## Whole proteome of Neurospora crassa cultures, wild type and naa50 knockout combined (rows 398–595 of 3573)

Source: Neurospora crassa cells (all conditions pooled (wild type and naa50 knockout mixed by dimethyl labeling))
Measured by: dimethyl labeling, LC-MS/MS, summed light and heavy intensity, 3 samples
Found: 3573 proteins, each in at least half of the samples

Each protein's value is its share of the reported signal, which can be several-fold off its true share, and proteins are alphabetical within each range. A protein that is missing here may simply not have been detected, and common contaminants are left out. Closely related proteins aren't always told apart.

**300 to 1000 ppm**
Gene,Description
aro-7,Phospho-2-dehydro-3-deoxyheptonate aldolase
aro-8,Phospho-2-dehydro-3-deoxyheptonate aldolase
arp-3,Actin-related protein 3
B1D1.150,Probable vesicular-fusion protein sec17 homolog
bio-1,Biotin synthase
bna1,"3-hydroxyanthranilate 3,4-dioxygenase"
camk-1,Ca/CaM-dependent kinase-1
cat-1,Catalase-1
ccg-15,Clock-controlled gene-15
ck-1a,Casein kinase I isoform delta
crf4-3,PWWP domain-containing protein
crp-7,Small ribosomal subunit protein eS21
cym-1,"Presequence protease, mitochondrial"
cys-16,Cystathionine gamma-lyase
eif3h,Eukaryotic translation initiation factor 3 subunit H
en(am)-2,Glutamate synthase
erg-1,C-8 sterol isomerase
erg-4,Sterol 24-C-methyltransferase erg-4
gel-3,"1,3-beta-glucanosyltransferase"
gln-1,Glutamine synthetase
gln-2,Glutamine synthetase
gtr-1,Glutathione reductase
gtt-1,Glycylpeptide N-tetradecanoyltransferase
hcr-1,Eukaryotic translation initiation factor 3 subunit J
hH1,Histone H1
hh3,Histone H3
hsp98,Heat shock protein hsp98
inh1,"F(1)-ATPase inhibitor IF(1), mitochondrial"
leu-4,2-isopropylmalate synthase
lia1,Deoxyhypusine hydroxylase
map-1,Matrix AAA protease MAP-1
mef1,"Elongation factor G, mitochondrial"
mig-4,Oxidoreductase
mig-9,Pyridoxal reductase
ncd-2,Nitronate monooxygenase
NCU00028,S-(Hydroxymethyl)glutathione dehydrogenase
NCU00050,Pyruvate dehydrogenase X component
NCU00137,SsDNA binding protein
NCU00350,Epoxide hydrolase
NCU00366,Eukaryotic translation initiation factor 5
NCU00457,Translation initiation factor 4B
NCU00519,Ribulose-phosphate 3-epimerase
NCU00627,DUF8035 domain-containing protein
NCU00714,Heat shock protein STI1
NCU00865,Oxalate decarboxylase oxdC
NCU00867,Hemerythrin domain-containing protein
NCU00963,Methylenetetrahydrofolate dehydrogenase
NCU00971,Ribosomal protein S12
NCU01107,Short-chain dehydrogenase
NCU01219,Glutaredoxin
NCU01241,Mitochondrial carrier protein
NCU01249,Importin subunit alpha
NCU01290,Centromere/microtubule-binding protein CBF5
NCU01793,RNA binding domain-containing protein
NCU01820,Exportin-1
NCU01827,60S ribosomal protein L27
NCU01902,Glucosamine 6-phosphate N-acetyltransferase
NCU01939,Nonsense-mediated mRNA decay protein
NCU01981,Translation factor sui1
NCU01992,Coatomer subunit gamma
NCU02011,Importin subunit beta-1
NCU02016,Uncharacterized protein
NCU02064,MICOS complex subunit
NCU02109,UDP-N-acetylglucosamine pyrophosphorylase
NCU02319,Aminopeptidase
NCU02349,UDP-glucose:glycoprotein glucosyltransferase
NCU02357,Importin subunit beta-3
NCU02404,RNP domain-containing protein
NCU02595,DUF1687-domain-containing protein
NCU02786,Glucose-6-phosphate 1-epimerase
NCU02798,FolB domain-containing protein
NCU02812,Uridylate kinase
NCU02839,T-complex protein 1 subunit delta
NCU02905,60S ribosomal protein L23
NCU02998,Nicotinate-nucleotide pyrophosphorylase [carboxylating]
NCU03009,Zuotin
NCU03050,Arp2/3 complex 34 kDa subunit
NCU03061,Translation initiation factor RLI1
NCU03310,Prohibitin
NCU03515,Cell division control protein 10
NCU03651,NADP-dependent malic enzyme
NCU03755,Flavin dependent monooxygenase
NCU03795,Cell division control protein 12
NCU03944,WD repeat containing protein 2
NCU03980,T-complex protein 1 subunit epsilon
NCU04100,Vacuolar sorting protein 1
NCU04118,Aspartokinase
NCU04164,RRM domain-containing protein
NCU04192,Vacuolar aspartyl aminopeptidase Lap4
NCU04342,CENP-V/GFA domain-containing protein
NCU04368,Glutathione S-transferase Gst3
NCU04404,Coatomer subunit beta
NCU04415,Stress response protein ish1
NCU04443,Quinone oxidoreductase
NCU04636,Cysteine desulfurase
NCU04642,Adenosine deaminase
NCU04656,MFS transporter
NCU04768,Electron transfer flavoprotein-ubiquinone oxidoreductase
NCU04930,COesterase domain-containing protein
NCU05041,Trehalose-phosphatase
NCU05259,Acyl-CoA desaturase
NCU05301,Methyltransferase
NCU05363,26S protease regulatory subunit 8
NCU05541,Oxidoreductase-like domain-containing protein
NCU05803,Translational activator
NCU05850,Rubredoxin-NAD(+) reductase
NCU06099,Eukaryotic translation initiation factor 2A
NCU06247,AMP-activated protein kinase glycogen-binding domain-containing protein
NCU06251,KH domain RNA-binding protein
NCU06279,Eukaryotic translation initiation factor 3 subunit L
NCU06307,Multisynthetase complex auxiliary component p43
NCU06346,ACB domain-containing protein
NCU06360,Histidinol-phosphate aminotransferase
NCU06441,D-lactate dehydrogenase 2
NCU06448,Enoyl-CoA hydratase
NCU06457,Asparaginyl-tRNA synthetase
NCU06532,Dihydroorotate reductase PyrE
NCU06603,ThiJ/PfpI family protein
NCU06676,High-temperature-induced dauer-formation protein
NCU06914,Histidyl-tRNA synthetase
NCU06943,Nucleolar protein 56
NCU06968,Endoplasmic reticulum protein
NCU07451,Methionyl-tRNA synthetase
NCU07465,Mitochondrial phosphate carrier protein 2
NCU07690,Methylenetetrahydrofolate reductase
NCU07808,ABM domain-containing protein
NCU07853,Uricase
NCU07874,Nuclear and cytoplasmic polyadenylated RNA-binding protein pub1
NCU07926,Glutaminyl-tRNA synthetase
NCU08004,Electron transfer flavoprotein alpha-subunit
NCU08291,Ferrochelatase
NCU08340,ADP-ribosylation factor
NCU08578,Oxysterol binding protein
NCU08669,Betaine aldehyde dehydrogenase 2
NCU08743,Inorganic phosphate transporter
NCU08824,Molybdopterin binding domain-containing protein
NCU08847,BTB domain-containing protein
NCU08875,Cullin binding protein CanA
NCU08935,Peroxisomal-coenzyme A synthetase
NCU09089,40S ribosomal protein S30
NCU09174,G domain-containing protein
NCU09265,Calreticulin
NCU09331,HMF1
NCU09534,Glutathione peroxidase
NCU09560,Superoxide dismutase
NCU09646,3-ketoacyl-CoA thiolase
NCU09674,O-methyltransferase family 3
NCU09707,Eukaryotic translation initiation factor 3 subunit K
NCU09709,T-complex protein 1 subunit zeta
NCU11288,Probable Xaa-Pro aminopeptidase NCU11288
NCU11369,BAR domain-containing protein
NCU16822,Inhibitor I9 domain-containing protein
ncw-4,Non-anchored cell wall protein 4
nde-2,Alternative NADH-dehydrogenase
nuo-12,"Acyl carrier protein, mitochondrial"
nuo-51,"NADH-ubiquinone oxidoreductase 51 kDa subunit, mitochondrial"
pca-1,Proteasome endopeptidase complex
pca-4,Proteasome subunit alpha type
pcb-6,Proteasome component C5
pdx-2,Pyridoxine 2
pdx-4,Pyridoxamine 5-phosphate oxidase
pim1,"Lon protease homolog, mitochondrial"
pod-5,Polarity defective-5
pph-3,Serine/threonine-protein phosphatase PP1
ppm-3,"Ribose 5-phosphate isomerase A, variant"
prk-1,Protein kinase gsk3
prm-1,Protein arginine N-methyltransferase 1
pro-3,Gamma-glutamyl phosphate reductase
pyr-4,Orotidine 5'-phosphate decarboxylase
pyr-7,CTP synthase
qcr7,Cytochrome b-c1 complex subunit 7
qde-2,"Post-transcriptional silencing protein QDE-2, variant"
rco-1,Transcriptional repressor rco-1
rdi-1,Rho-gdp dissociation inhibitor
rpl-11,Large ribosomal subunit protein uL5
rpl-38,Large ribosomal subunit protein eL38
rpn-11,26S proteasome regulatory subunit RPN11
rpn-2,26S proteasome regulatory subunit RPN2
rpn-3,26S proteasome non-ATPase regulatory subunit 3
rpn-5,26S proteasome non-ATPase regulatory subunit 12
rpn-9,Proteasome regulatory particle subunit
rps-26,Small ribosomal subunit protein eS26
rpt-1,26S protease regulatory subunit 7
rpt-3,26S protease regulatory subunit 6B
rpt-4,Proteasome 26S subunit
rpt-5,"Regulatory particle, ATPase-like-5 protein"
sec-61,Protein transport protein SEC61 subunit alpha
sec23-1,Protein transport protein sec23
sec31,Protein transport protein sec31
sec53,Phosphomannomutase
stk-50,Non-specific serine/threonine protein kinase
thr-4,Homoserine kinase
tim10,Mitochondrial import inner membrane translocase subunit tim10
tom40,Mitochondrial import receptor subunit tom40
trp-1,Multifunctional tryptophan biosynthesis protein
trp-5,Tryptophanyl-tRNA synthetase
ura-5,Orotate phosphoribosyltransferase
yop-1,Protein yop-1